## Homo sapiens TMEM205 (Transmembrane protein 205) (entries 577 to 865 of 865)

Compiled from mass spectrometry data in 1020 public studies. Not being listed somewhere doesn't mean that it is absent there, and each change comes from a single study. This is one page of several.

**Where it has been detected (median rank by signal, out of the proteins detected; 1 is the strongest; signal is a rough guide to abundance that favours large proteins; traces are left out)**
* Huh7 cells (Homo sapiens with MERS coronavirus) [rank 3900 of 6900 (1 study)]
* ES-2 cells [rank 3300 of 4800 (1 study)]
* SW620 cells [rank 3900 of 6800 (1 study)]
* RS4;11 cells [rank 3700 of 5800 (1 study)]
* LNCaP AI cells [rank 4000 of 6700 (1 study)]
* VL-17A cells [rank 3800 of 6100 (1 study)]
* H460 cells [rank 4000 of 6500 (1 study)]
* iPSC-derived macrophages [rank 3600 of 5300 (3 studies, 1800 to 4800)]
* JeKo-1 cells [rank 3600 of 5500 (1 study)]
* LM2 cells [rank 4100 of 7100 (1 study)]
* tumor [rank 3900 of 6200 (1 study)]
* synovial fibroblasts [rank 3800 of 6000 (1 study)]
* aortic smooth muscle cells [rank 3600 of 5300 (1 study)]
* HCCLM3 cells [rank 3800 of 5800 (1 study)]
* UM-UC-3 cells [rank 3600 of 5200 (1 study)]
* Hs 578T cells [rank 3800 of 5800 (1 study)]
* U1 cells (Homo sapiens with Human immunodeficiency virus 1) [rank 4000 of 6400 (1 study)]
* kidney tubular epithelial cells [rank 4800 of 9200 (1 study)]
* dermal microvascular endothelial cells [rank 4100 of 6500 (1 study)]
* ME-1 cells [rank 3900 of 5800 (1 study)]
* HFFF2 cells (Homo sapiens with Human betaherpesvirus 5) [rank 4300 of 6800 (1 study)]
* colon goblet cells [rank 4300 of 6800 (1 study)]
* Kasumi-1 cells [rank 4000 of 5900 (1 study)]
* cancer cell lines [rank 4400 of 6900 (2 studies, 3700 to 5000)]
* JJN-3 cells [rank 4900 of 8400 (1 study)]
* RC-K8 cells [rank 4700 of 7800 (1 study)]
* SET-2 cells [rank 4100 of 5900 (1 study)]
* MEL202 R625G-DEG cells [rank 4700 of 7900 (1 study)]
* K029A cells [rank 4200 of 6300 (1 study)]
* SEM cells [rank 4900 of 8100 (1 study)]
* lymphoma cell lines [rank 5200 of 9100 (1 study)]
* ovarian clear cell carcinoma cells [rank 4300 of 6100 (1 study)]
* BJ-5ta cells [rank 4400 of 6400 (1 study)]
* embryoid bodies [rank 5400 of 9500 (1 study)]
* cervical squamous cell carcinoma cells [rank 4400 of 6300 (1 study)]
* Flp-In 293 cells [rank 4900 of 7700 (1 study)]
* GSC456 glioblastoma stem cells [rank 4700 of 7000 (1 study)]
* HFFF2 cells [rank 4600 of 6700 (1 study)]
* A-498 cells [rank 5200 of 7400 (1 study)]
* NALM-6 cells [rank 5500 of 8100 (1 study)]
* KCNR cells [rank 6100 of 8700 (1 study)]

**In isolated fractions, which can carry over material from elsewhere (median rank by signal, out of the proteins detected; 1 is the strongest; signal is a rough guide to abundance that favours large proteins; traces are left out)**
* P493-6 cells, membranes [rank 100 of 2700 (1 study)]
* lung, extracellular vesicles [rank 95 of 1800 (1 study)]
* ARPE-19 cells, late endosomes [rank 120 of 2400 (1 study)]
* SK-N-BE(2)-C cells, plasma membrane [rank 210 of 4900 (1 study)]
* NLF cells, plasma membrane [rank 200 of 4300 (1 study)]
* liver, microsomes [rank 260 of 3800 (1 study)]
* liver, RIPA-soluble fraction [rank 200 of 2200 (1 study)]
* neuroblastoma xenograft, plasma membrane [rank 280 of 4300 (1 study)]
* MDA-MB-231 cells, membranes [rank 300 of 4300 (1 study)]
* induced pluripotent stem cells, mitochondria-enriched membranes [rank 270 of 3300 (1 study)]
* ascites, extracellular vesicles [rank 270 of 2900 (1 study)]
* NBL-S cells, plasma membrane [rank 360 of 4800 (1 study)]
* NGP cells, plasma membrane [rank 420 of 5500 (1 study)]
* myeloma plasma cells, cell surface [rank 270 of 2000 (1 study)]
* Kelly cells, plasma membrane [rank 350 of 3400 (1 study)]
* lung adenocarcinoma cell lines, membranes [rank 300 of 2200 (1 study)]
* ARPE-19 cells, early endosomes [rank 320 of 2600 (1 study)]
* SK-N-AS cells, plasma membrane [rank 440 of 4400 (1 study)]
* HEK293T cells, REEP5-positive ER membrane vesicles [rank 420 of 3700 (1 study)]
* HEK293 cells, exported nanoparticle-condensate complexes [rank 380 of 2500 (1 study)]
* kidney tubulointerstitium, cellular fraction [rank 350 of 2000 (1 study)]
* glioblastoma cells, mitochondria-associated membranes [rank 680 of 7500 (1 study)]
* HEK293T cells, SEC61b-positive ER membrane vesicles [rank 340 of 1700 (1 study)]
* HEK293T cells, mitochondria [rank 470 of 2900 (1 study)]
* adipocytes, extracellular vesicles [rank 270 of 920 (1 study)]
* rhabdomyosarcoma cells, membranes [rank 600 of 4500 (1 study)]
* glomerulus, cellular fraction [rank 440 of 2300 (1 study)]
* A549 cells, early endosomes (Homo sapiens with Influenza A virus) [rank 800 of 7400 (1 study)]
* MCF7 cells, membrane and organelle fraction [rank 400 of 1800 (1 study)]
* NB-EBC1 cells, plasma membrane [rank 670 of 5000 (1 study)]
* umbilical vein endothelial cells, mitochondria [rank 520 of 2900 (1 study)]
* IMR-5 cells, plasma membrane [rank 660 of 4500 (1 study)]
* AMO-1 cells, cell surface [rank 580 of 3400 (1 study)]
* SH-SY5Y cells, extracellular neuromelanin-like granules [rank 440 of 1900 (1 study)]
* THP-1 macrophages, lipid droplets [rank 400 of 1600 (1 study)]
* BEAS-2B cells, cytoplasm [rank 640 of 3800 (1 study)]
* fibroblasts, mitochondria-enriched membranes [rank 580 of 3100 (1 study)]
* MCF-7 cells, extracellular vesicles [rank 500 of 2100 (1 study)]
* liver, low-speed pellet [rank 670 of 3600 (1 study)]
* HEK293 cells, mitochondria [rank 950 of 7000 (2 studies, 850 to 1100)]
* substantia nigra, neuromelanin granules [rank 480 of 1800 (1 study)]
* A549 cells, late endosomes (Homo sapiens with Influenza A virus) [rank 1000 of 7200 (1 study)]
* MDA-MB-231 cells, nucleus [rank 810 of 4600 (1 study)]
* MRC-5 cells, membranes [rank 640 of 2800 (1 study)]
* myoblasts, membranes [rank 660 of 3000 (1 study)]
* pancreatic cancer cell lines, cell surface [rank 770 of 3600 (1 study)]
* K562 cells, mitochondria insoluble fraction [rank 670 of 2700 (1 study)]
* K562 cells, mitochondria [rank 720 of 3100 (1 study)]
* pancreatic cancer cell lines, nucleus [rank 700 of 2800 (1 study)]
* SHEP21N cells, membranes [rank 790 of 3200 (1 study)]
* HAP1 cells, mitochondria [rank 730 of 2700 (1 study)]
* cerebral cortex, microvessels [rank 1100 of 6100 (1 study)]
* retinal pigment epithelium, mitochondria-enriched fraction [rank 950 of 4100 (1 study)]
* U2OS cells, mitochondria-enriched membranes [rank 920 of 3900 (1 study)]
* SH-SY5Y cells, plasma membrane [rank 1000 of 4600 (1 study)]
* IMR-90 cells, insoluble fraction [rank 1400 of 7300 (1 study)]
* metastatic melanoma tissue, extracellular vesicles [rank 1300 of 6000 (1 study)]
* BEAS-2B cells, nucleus [rank 1000 of 3600 (1 study)]
* U2OS cells, mitochondrial membranes [rank 1000 of 3600 (1 study)]
* foreskin fibroblasts, cytoplasm [rank 1400 of 5900 (1 study)]
* retina, RIPA buffer extract [rank 1400 of 4600 (1 study)]
* IMR-90 cells, soluble fraction [rank 2000 of 7100 (1 study)]

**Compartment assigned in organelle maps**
* endoplasmic reticulum [Flp-In 293 cells, MRC-5 cells, fibroblasts, HFFF2 cells, HEK293 cells, U2OS cells, THP-1 cells, A549 cells]

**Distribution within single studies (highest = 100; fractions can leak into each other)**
* prostate cancer cell lines 100, biliary tract cancer cell lines 98, ovary cancer cell lines 87, thyroid cancer cells 86, down to haematopoietic and lymphoid cancer cell lines 39
* HCC1419 cells 100, MCF7 cells 68, MDA-MB-157 cells 50, SUM149PT cells 50, down to HCC38 cells 38
* hepatocytes 100, Kupffer cells 14, hepatic stellate cells 5, liver sinusoidal endothelial cells 4
* MM1 cells 100, ML-2 cells 70, MOLM-13 cells 60, HL-60 cells 47, down to OCI-AML5 cells 7
* TT cells 100, KYSE-270 cells 75, COR-L24 cells 51, SU.86.86 cells 38
* MKN cells 100, NUGC cells 42
* fractions of trophectoderm stem cells: nanovesicles 100, whole 40
* SK-N-AS cells 100, Jurkat cells 66, HEK293T cells 58, CAL-33 cells 42
* pelvis 100, skull 57, vertebra 42
* adipocytes 100, stromal vascular fraction 44, white adipose tissue 38
* PLC/PRF/5 cells 100, SNU-182 cells 52, SNU-387 cells 49, HepG2 cells 33, down to Huh7 cells 13
* MCF7 cells 100, NCI-H2030 cells 65, NCI-H1975 cells 39, A431 cells 26, down to BLM cells 4
* AsPC-1 cells 100, Panc 10.05 cells 92, PANC-1 cells 57, SW1990 cells 52, down to HPAC cells 13
* LNCaP cells 100, MCF7 cells 57, RKO cells 23, A549 cells 22, down to U2OS cells 5
* PLC/PRF/5 cells 100, SNU-182 cells 52, SNU-387 cells 49, HepG2 cells 33, down to Huh7 cells 14
* GIN31 cells 100, GIN8 cells 91, astrocytes 69, GIN28 cells 49
* GIN31 cells membranes 100, GIN8 cells membranes 83, astrocytes membranes 44, GIN28 cells membranes 30
* OVSAHO cells 100, CaOV3 cells 37, JHOC-5 cells 14, SK-OV-3 cells 14, down to ES-2 cells 4
* NOMO-1 cells 100, MOLM-16 cells 82, K562 cells 43
* MCF10A cells 100, BT-549 cells 51, MDA-MB-231 cells 47
* fractions of HEK293T cells: REEP5-positive ER membrane vesicles 100, microsomes 13, whole 6
* fractions of HEK293T cells: SEC61b-positive ER membrane vesicles 100, microsomes 18, whole 15
* fractions of MDA-MB-231 cells: large extracellular vesicles 100, motile vesicles 84, blebbisomes 80, small extracellular vesicles 17

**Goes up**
* human 1BR3-hTERT immortalized fibroblasts; 6 Gy irradiation (48 h) vs untreated, in PBRM1 knockout cells: 1.8x (n=2)
* human 22Rv1 prostate cancer cells vs human RWPE-1 benign prostate epithelial cells; 22Rv1 prostate cancer cells vs benign RWPE-1 cells, both in MEM: 3.3x (n=3)
* human A549 cells; PR8 wild-type influenza A virus infection vs mock: 1.5x (n=6)
* human A549 cells; PR8 virus with NS1 F103/M106 infection vs mock: 1.7x (n=6)
* surgically resected breast tissue from patients with triple-negative breast cancer; triple-negative breast tumor vs matched adjacent non-tumor tissue: 1.5x (n=9)
* extracellular vesicles isolated from the interstitium of human colon tissue; colon tumour vs non-tumour mucosa: 1.8x (n=10)
* 10-week cortical organoids differentiated from human induced pluripotent stem cells vs human induced pluripotent stem cells (UCLiOO017-A-1 line); cortical organoids (IDMA medium) vs undifferentiated iPSCs: 2x (n=3)
* CT5-3hTERT cancer-associated fibroblast spheroids; omipalisib vs DMSO: 1.5x (n=3)
* cultured human cells; Toxoplasma gondii infection vs uninfected: 1.5x (n=6)
* cultured human cells (FamC set); Torin plus ATR inhibitor vs Torin alone: 1.4x (n=4)
* human neocortex-derived neuroepithelial stem cell cultures; 30 days of differentiation vs undifferentiated stem cells: 2.1x (n=3)
* human neocortex-derived neuroepithelial stem cell cultures; 60 days of differentiation vs undifferentiated stem cells: 3.2x (n=3)
* human neocortex-derived neuroepithelial stem cell cultures; 90 days of differentiation vs undifferentiated stem cells: 2.9x (n=3)
* human neocortex-derived neuroepithelial stem cell cultures; 120 days of differentiation vs undifferentiated stem cells: 2x (n=2)
* human gingival fibroblasts cultured in vitro; HSV-1 infection 48 h vs 0 h: 1.6x (n=3)
* human gingival fibroblasts cultured in vitro; HSV-1 infection 72 h vs 0 h: 1.7x (n=3)
* patient-derived GNS166 glioma stem cells cultured as adherent neural stem cell cultures; 5 µM FRB44 vs untreated: 2.8x (n=4)
* patient-derived GNS166 glioma stem cells cultured as adherent neural stem cell cultures; 5 µM FRB56 vs untreated: 2.7x (n=4)
* human GSC456 glioblastoma stem cells; YRDC knockdown vs control knockdown, both in high threonine medium: 1.3x (n=4)
* human HEK293 cells; MRPS27 knockout vs wild type: 1.7x (n=4)
* human HEK293 cells; COX6B1 knockout vs wild type: 1.6x (n=3)
* human HEK293 cells; ATP5F1B knockout vs wild type: 1.8x (n=3)
* human HEK293 wild-type cells; hypoxia (1% O2, 1 week) vs normoxia (21% O2): 1.8x (n=3)
* human HFF-1 foreskin fibroblasts; HCMV infection (72 h) vs mock, in wild-type cells: 1.5x (n=4)
* human HFF-1 foreskin fibroblasts; HCMV infection (72 h) vs mock, in ZAP knockout cells: 1.8x (n=4)
* human HL-60 acute myeloid leukemia cells; venetoclax-azacitidine resistant subline vs parental: 2.2x (n=4)
* human HMC3 microglial cells; narciclasine (24 h) vs DMSO: 1.5x (n=3)
* human HMC3 microglial cells; Torin2 (24 h) vs DMSO: 1.5x (n=3)
* human HT-1080 cells; PSTK knockout vs wild type: 2.3x (n=5)
* human HT-1080 cells; PSTK knockout vs wild type, both treated with BSO: 2.4x (n=5)
* human HT29 colorectal cancer cells; PHD2 and GSTP1 double knockout vs control: 2x (n=3)
* human Huh7 cells; 10 µM DUBTAC A1 (48 h) vs DMSO: 1.7x (n=3)
* human IMR-32 neuroblastoma cells stably transduced with shRNA lentivirus; PHLDA1 silencing vs control shRNA: 1.7x (n=5)
* NP-40-insoluble fraction of human IMR90 lung fibroblasts; replicative senescent vs proliferative, both ATP-supplemented: 1.6x (n=4)
* total lysate of human IMR90 lung fibroblasts; replicative senescent vs proliferative: 1.6x (n=4)
* proliferative early-passage human IMR90 lung fibroblasts; Inflachromene (5 days) vs untreated: 1.9x (n=3)
* proliferative early-passage human IMR90 lung fibroblasts; serum starvation (0.01% FBS, 1 day) vs complete medium: 1.9x (n=3)
* H9 human embryonic stem cells differentiating into induced neurons by NGN2 induction; day 2 vs day 0 of neuronal differentiation: 1.9x (n=2)
* H9 human embryonic stem cells differentiating into induced neurons by NGN2 induction; day 4 vs day 0 of neuronal differentiation: 1.7x (n=2)
* H9 human embryonic stem cells differentiating into induced neurons by NGN2 induction; day 6 vs day 0 of neuronal differentiation: 1.6x (n=2)
* H9 human embryonic stem cells differentiating into induced neurons by NGN2 induction; day 8 vs day 0 of neuronal differentiation: 1.5x (n=2); this study has 6 more such comparisons
* human H9 embryonic stem cell-derived induced neurons at day 20 of differentiation; ATG12 knockout vs wild type: 1.6x (n=4)
* human iPSC-derived cells carrying doxycycline-inducible NGN2, cultured feeder-free; day 7 of neuronal induction vs undifferentiated iPSCs: 1.6x (n=3)
* human iPSC-derived cells carrying doxycycline-inducible NGN2, cultured feeder-free; day 14 of neuronal induction vs undifferentiated iPSCs: 1.7x (n=3)
* human iPSC-derived cardiomyocytes; day 60 vs day 5 of maturation, wild type: 3.7x (n=3)
* human iPSC-derived cardiomyocytes; day 60 vs day 5 of maturation, cTnC D65A mutant: 4.8x (n=3)
* human KOLF2.1J iPSCs differentiated into neurons in culture; day 7 of neuronal differentiation vs undifferentiated iPSCs: 1.7x (n=5)
* human Ff-I01 iPSCs differentiated into hepatocyte-like cells in 2D culture; day 4 of differentiation vs day 0 iPSCs: 2.2x (n=2)
* human Ff-I01 iPSCs differentiated into hepatocyte-like cells in 2D culture; day 7 of differentiation vs day 0 iPSCs: 1.9x (n=3)
* human Ff-I01 iPSCs differentiated into hepatocyte-like cells in 2D culture; day 9 of differentiation vs day 0 iPSCs: 1.7x (n=3)
* human Ff-I01 iPSCs differentiated into hepatocyte-like cells in 2D culture; day 11 of differentiation vs day 0 iPSCs: 1.5x (n=3); this study has 3 more such comparisons
* human jejunal enteroids derived from adult stem cells; apical-out suspension culture vs Matrigel culture, both in differentiation medium for 6 days: 2.3x (n=4)
* human JMSU1 bladder cancer cells; erdafitinib-resistant vs parental: 1.8x (n=3)
* human K029A melanoma cells; chronic BRAF-inhibitor resistant vs parental, both DMSO-treated: 1.5x (n=3)
* human K562 leukemia cells; CDS2 knockout vs control sgRNA: 1.6x (n=4)
* immortalized human KM155C25 skeletal muscle satellite cells; differentiation day 2 (48 h) vs proliferating myoblasts (day -1): 1.5x (n=3)
* immortalized human KM155C25 skeletal muscle satellite cells; differentiation day 3 (72 h) vs proliferating myoblasts (day -1): 1.5x (n=3)
* immortalized human KM155C25 skeletal muscle satellite cells; differentiation day 4 (96 h) vs proliferating myoblasts (day -1): 1.6x (n=3)
* fresh-frozen tumour tissue from patients with liver or bile duct cancers; hepatocellular carcinoma vs intrahepatic cholangiocarcinoma on normal liver: 2.8x (n=6)
* human LNCaP prostate cancer cells vs human RWPE-1 benign prostate epithelial cells; LNCaP prostate cancer cells vs benign RWPE-1 cells, both in MEM: 3.3x (n=3)
* human LNCaP cells grown in charcoal-stripped serum medium; 10 nM R1881 vs ethanol vehicle: 1.7x (n=3)
* human LNCaP cells; compound T (48 h) vs DMSO: 1.7x (n=3)
* human LUHMES cells differentiated towards neurons in culture; day 15 of differentiation vs day 0, wild type: 1.5x (n=3)
* human MCF-7 breast cancer cells FACS-sorted from 3D spheroids; co-culture with neural progenitor cells vs spheroids alone: 3.8x (n=4)
* human MDA-MB-231 breast cancer cells; CD44 siRNA knockdown vs control: 1.3x (n=3)
* human MDA-MB-231 breast cancer cells; palbociclib (7 days) vs DMSO, in serum-containing medium: 1.7x (n=2)
* human MDA-MB-231 breast cancer cells; palbociclib (7 days) vs DMSO, serum-free medium for the last 24 h: 1.6x (n=3)
* human MDA-MB-231 breast cancer cells; actinomycin D (18 h) vs untreated: 1.6x (n=5)
* human MDA-MB-231 triple-negative breast cancer cells; radioresistant vs parental (radiosensitive): 1.6x (n=3)
* human MO3.13 oligodendroglial cell line; PMA vs untreated: 2.7x (n=3)
* primary human myotubes differentiated in culture from skeletal muscle myoblasts in serum-free medium; day 10 vs day 1 of differentiation, without IGF1: 2.3x (n=4)
* primary human myotubes differentiated in culture from skeletal muscle myoblasts in serum-free medium; day 10 vs day 1 of differentiation, with IGF1: 1.7x (n=4)
* human OE33 oesophageal adenocarcinoma cells; radioresistant OE33R vs parental radiosensitive OE33P: 1.8x (n=4)
* human OMM2.5 uveal melanoma cells expressing Cas9 with a doxycycline-inducible CDS2 sgRNA; doxycycline-induced CDS2 knockout vs DMSO vehicle: 1.7x (n=3)
* pancreatic cells differentiated in vitro from human embryonic stem cell line HUES8; day 59 duct-like organoids vs day 13 pancreatic progenitors: 2.7x (n=3)
* human PaTu-8902 pancreatic cancer cells; 5 uM brequinar (24 h) vs DMSO: 1.4x (n=3)
* human PaTu-8902 pancreatic cancer cells; 500 nM brequinar (7 days) vs DMSO: 2.5x (n=3)
* human PaTu-8902 pancreatic cancer cells; 5 uM brequinar (7 days) vs DMSO: 3.2x (n=3)
* human PC3 prostate cancer cells vs human RWPE-1 benign prostate epithelial cells; PC3 prostate cancer cells vs benign RWPE-1 cells, both in MEM: 2.1x (n=3)
* human ReNcell neural stem cells differentiated into neurons; day 8 vs day 0 of neuronal induction, 2D culture: 2.5x (n=2)
* human ReNcell neural stem cells differentiated into neurons; day 18 vs day 0 of neuronal induction, 2D culture: 3.3x (n=2)
* human ReNcell neural stem cells differentiated into neurons; day 3 vs day 0 of neuronal induction, 3D culture: 1.6x (n=2)
* human ReNcell neural stem cells differentiated into neurons; day 8 vs day 0 of neuronal induction, 3D culture: 2.2x (n=2)
* human ReNcell neural stem cells differentiated into neurons; day 18 vs day 0 of neuronal induction, 3D culture: 2.4x (n=2)
* in vitro differentiated human SGBS adipocytes; 10 µM TBBPA vs DMSO (8 days): 1.5x (n=4)
* human SH-SY5Y neuroblastoma cells; differentiated vs undifferentiated, wild type: 2.5x (n=3)
* human SH-SY5Y neuroblastoma cells; FT671 vs DMSO, undifferentiated: 1.7x (n=3)
* human SH-SY5Y neuroblastoma cells; retinoic acid in 10% FBS for 6 days vs undifferentiated: 4.9x (n=3)
* human SH-SY5Y neuroblastoma cells; retinoic acid then retinoic acid plus TPA in 10% FBS for 6 days vs undifferentiated: 4.2x (n=3)
* human SH-SY5Y neuroblastoma cells; differentiation for 10 days vs undifferentiated, wild type: 1.8x (n=3)
* human SK-HEP-1 hepatocellular carcinoma cells; 3D culture vs 2D culture: 1.6x (n=4)
* in vitro stimulated primary human T cells; chronic vs acute stimulation at day 8: 1.6x (n=3)
* PMA-differentiated human THP-1 macrophages vs human THP-1 cells; PMA-differentiated M0 macrophages vs undifferentiated THP-1 monocytes: 2.3x (n=3)
* human U251 glioblastoma cells under continuous temozolomide treatment; temozolomide for 6 days vs untreated: 1.8x (n=5)
* human U251 glioblastoma cells under continuous temozolomide treatment; temozolomide for 10 days vs untreated: 1.8x (n=5)
* human U-2 OS osteosarcoma cells; CPSF6 knockdown vs non-silencing control, both at 32 °C: 1.5x (n=4)
* human U937 promonocytic cells; DON vs untreated: 1.3x (n=3)
* human U937 promonocytic cells; DON plus prostratin vs untreated: 1.3x (n=3)

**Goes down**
* human A549 lung adenocarcinoma cells pre-treated with interferon alpha; RTCB knockout vs non-targeting control, both pre-treated with interferon alpha: 1.5x (n=4)
* human BT-549 breast cancer cells vs human MCF-10A breast epithelial cells; BT-549 triple-negative breast cancer cells vs non-tumorigenic MCF-10A cells: 1.9x (n=9)
* microdissected parenchymal regions of pancreas from pancreatic ductal adenocarcinoma patients; neoplastic parenchyma vs histologically healthy acinar parenchyma: 2.7x (n=9)
* laser-microdissected epithelial cells from human fallopian tube lesions and high-grade serous carcinoma; invasive carcinoma vs FOXJ1-negative epithelium: 1.9x (n=6)
* human HCC827 lung adenocarcinoma cells; gefitinib-resistant HCC827/GR vs parental HCC827: 2.3x (n=3)
* human Huh7.5 hepatoma cells transduced with lentivirus; dengue virus 2 infection vs mock, in empty-vector control cells: 1.6x (n=5)
* human H9 embryonic stem cell-derived induced neurons at day 12 of differentiation; FAM134C-GFP rescue vs double knockout without rescue: 1.4x (n=3)
* liver tissue from patients with hepatocellular carcinoma; hepatocellular carcinoma tumor vs adjacent non-tumor tissue: 1.8x (n=124)
* liver tissue of hepatocellular carcinoma patients; hepatocellular carcinoma tumor vs matched adjacent non-tumor tissue: 1.5x (n=8)
* formalin-fixed paraffin-embedded liver tissue from patients with hepatocellular carcinoma; lymphocyte-rich hepatocellular carcinoma vs adjacent normal tissue: 2.5x (n=13)
* human LNCaP prostate cancer cells grown in 2D culture; bicalutamide-resistant vs parental: 2.8x (n=3)
* human LNCaP prostate cancer cells grown in 2D culture; apalutamide-resistant vs parental: quantified only in Parental 2D (n=3)
* human LNCaP prostate cancer cells grown as 3D organoids in matrix; bicalutamide-resistant vs parental: 4.7x (n=4)
* human LNCaP prostate cancer cells grown as 3D organoids in matrix; apalutamide-resistant vs parental: quantified only in Parental 3D (n=4)
* human MCF-7 breast cancer cells; FGF2 (24 h) vs control: 1.6x (n=3)
* human MDA-MB-231 breast cancer cells vs human MCF-10A breast epithelial cells; MDA-MB-231 triple-negative breast cancer cells vs non-tumorigenic MCF-10A cells: 2x (n=9)
* formalin-fixed paraffin-embedded pancreas tissue from people; pancreatoblastoma vs normal: 2.1x (n=9)
* formalin-fixed paraffin-embedded pancreas tissue from people; pancreatic ductal adenocarcinoma vs normal: 2.8x (n=9)
* human induced pluripotent stem cell-derived retinal pigment epithelium monolayers; 48 h after enzymatic dissociation vs undissociated monolayer: 1.4x (n=3)
* human RKO colon carcinoma cells; vemurafenib-resistant vs vemurafenib-sensitive parental cells: 1.9x (n=7)
* human SW620 colorectal adenocarcinoma cells vs human SW480 colorectal adenocarcinoma cells; SW620 vs SW480 cells: 1.4x (n=3)
* human THP-1 macrophages; OPE mixture 1:20,000 vs vehicle: 1.9x (n=3)
* human U-2 OS osteosarcoma cells; IFN-γ (24 h) vs untreated control at 24 h: 4.5x (n=3)

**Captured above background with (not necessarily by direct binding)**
* anti-HA pull-downs of ER-enriched post-mitochondrial fractions from human A549 cells; calnexin-HA pull-down vs untagged-cell pull-down, mock-infected: 11x (n=6)
* neutravidin pull-downs of clicked probe-labeled proteins from human epithelial cancer cells; x-alk-IAA probe with UV vs DMSO vehicle: quantified only in x-alk-IAA UV (n=4)
* neutravidin pull-downs of clicked probe-labeled proteins from human epithelial cancer cells; x-alk-IAA probe with UV vs without UV: quantified only in x-alk-IAA UV (n=4)
* neutravidin pull-downs of clicked probe-labeled proteins from human epithelial cancer cells; x-alk-TA probe with UV vs without UV: quantified only in x-alk-TA UV (n=4)
* anti-HA pull-downs from human glioblastoma cells; CD47 pull-down vs control vector: 2.6x (n=3)
* GFP-Trap pull-downs from doxycycline-induced human Flp-In T-REx 293 cells; GFP-FIP200 pull-down vs GFP alone, EBSS starvation for 2 h: 6x (n=3)
* Af1521 macrodomain pull-downs from human HEK293T cells expressing YFP-PARP14 vs empty control-bead pull-downs from human HEK293T cells expressing YFP-PARP14; Af1521 beads vs empty beads, with wild-type PARP14 expressed: quantified only in WT Af1521 (n=5, technical repeats)
* anti-FLAG pull-downs from human HEK293T cells co-expressing PLD3 and FICD; PLD3-FLAG pull-down vs untagged PLD3 control: quantified only in PLD3-FLAG bait (n=3)
* human HEK293T cells expressing EMC3-mScarlet epitope-tag constructs; ER-tag anti-HA IP vs control-tag IP: 36x (n=3)
* anti-GFP pull-downs from human MCF-7 cells overexpressing GFP-tagged proteins vs anti-GFP pull-downs from human MCF-7 cells overexpressing GFP; GFP-TSPN6 pull-down vs GFP alone: 5.5x (n=4)
* streptavidin pull-downs from human cells with doxycycline-induced NRAS Q61R expression after 14 days of senescence induction; 673A-Ald probe pull-down vs DMSO no-probe control: 3.5x (n=4)
* GFP-Trap pull-downs from human PC3 prostate cancer cells sorted by surface PODXL; high-surface GFP-PODXL pull-down vs GFP alone: 2.1x (n=3)
* streptavidin-enriched proteins from human SJSA-1 cells photo-crosslinked with clickable probes; probe 1 vs Navtemadlin alone without probe: quantified only in Probe 1 (n=4)
* streptavidin-enriched proteins from human SJSA-1 cells photo-crosslinked with clickable probes; probe 2 vs Navtemadlin alone without probe: quantified only in Probe 2 (n=4)
* streptavidin-type (NeutrAvidin) enrichment of probe-labelled proteins from human SJSA-1 cells; OB-b3 probe vs parent compound OB-b alone: quantified only in probe (n=4)
* biotin-neutravidin enrichments of photo-crosslinked, clicked proteins from human SJSA-1 osteosarcoma cells; probe PP-2 vs parent compound without probe: quantified only in probe (n=4)

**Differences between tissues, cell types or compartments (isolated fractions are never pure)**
* Homo sapiens extracellular vesicles; adipocyte-fraction EVs vs stromal vascular fraction EVs: 1.9x higher (n=11)
* Homo sapiens; primary adipocytes vs stromal vascular fraction: 2.3x higher (n=7)
* extracellular vesicles isolated by density gradient from postmortem brain tissue of individuals with Alzheimer's disease; density fraction 4 (endo-lysosomal-enriched EVs) vs fraction 1 (plasma membrane-enriched EVs): 2.5x higher (n=8)
* extracellular vesicles isolated by density gradient from postmortem brain tissue of individuals with Alzheimer's disease; density fraction 7 (mitochondria-enriched EVs) vs fraction 4 (endo-lysosomal-enriched EVs): 1.6x higher (n=8)
* extracellular vesicles isolated by density gradient from postmortem brain tissue of individuals with Alzheimer's disease; density fraction 8 vs fraction 1: 3.3x higher (n=5)
* Homo sapiens CD4+ T cells; membrane/organelle fraction vs cytosol, resting cells: 3.5x higher (n=3)
* cortical brain tissue of healthy adult humans; isolated cerebral vessels vs bulk cortical tissue: 13x higher (n=4)
* laser-microdissected epithelial cells from human fallopian tube lesions and high-grade serous carcinoma; FOXJ1-positive vs FOXJ1-negative epithelium: 2.1x lower (n=25)
* human HEK293T cells expressing cleavable epitope-tagged REEP5; microsomes vs cell lysate: 1.8x higher (n=3)
* Homo sapiens; hepatic stellate cells vs hepatocytes: 18x lower (n=3)
* Homo sapiens; KURAMOCHI vs OVSAHO cells: 7.2x lower (n=6)
* Homo sapiens; KURAMOCHI vs CAOV3 cells: 2.7x lower (n=6)
* sorted cells of the IDH1-mutant astrocytoma-derived line LGG275 after growth factor withdrawal; CD44-negative GLAST-negative oligodendrocyte-like cells vs CD44-positive GLAST-positive astrocyte-like cells: 2.4x lower (n=3)
* Homo sapiens; liver sinusoidal endothelial cells vs hepatocytes: 24x lower (n=3)
* Homo sapiens; MCF-7 vs HEK293 cells: 8.3x higher (n=3)
* extracellular vesicles from human MDA-MB-231 breast cancer cells; MoVes vs small EVs: 5x higher (n=3)
* Homo sapiens; monocytes vs CD8+ T cells: 4.8x higher (n=4)
* Homo sapiens; hSYN1::dTomato+ neurons vs SOX2::EGFP+ progenitors at day 40: 2x higher (n=3)
* Homo sapiens; ductal organoids vs exocrine tissue: 4.6x lower (n=2)
* Homo sapiens; islets vs exocrine tissue, non-pregnant: 2x lower (n=6)
* Homo sapiens; PC3 vs 22RV1 cells, both vehicle controls in full medium: 1.9x lower (n=2)
* Homo sapiens; SCC-25 cells vs HSC-6 cells: 2.5x higher (n=3)
* Homo sapiens skeletal muscle fibers; fast-twitch vs slow-twitch fibers, before training: 1.9x higher (n=5)
* Homo sapiens; skull vs pelvis: 1.8x lower (n=15)
* Homo sapiens; type 2 vs type 1 fibres, before training: 1.5x higher (n=4)